**Queuine tRNA-ribosyltransferase (tgt) in Helicobacter pylori [Q9ZMF4]**

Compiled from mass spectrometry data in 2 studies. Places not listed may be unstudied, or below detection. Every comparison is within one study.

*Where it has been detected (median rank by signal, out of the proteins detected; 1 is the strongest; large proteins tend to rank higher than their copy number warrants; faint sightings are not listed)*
cultured cells  no. 1100 of 1900 (2 studies, 760 to 1500)

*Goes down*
trypsin shaving vs no trypsin, 20 min, unfixed cells — shaving supernatant of live Helicobacter pylori strain J99 cells — 2.1-fold (n=4)
trypsin shaving vs no trypsin, 30 min, unfixed cells — shaving supernatant of live Helicobacter pylori strain J99 cells — 2.2-fold (n=4)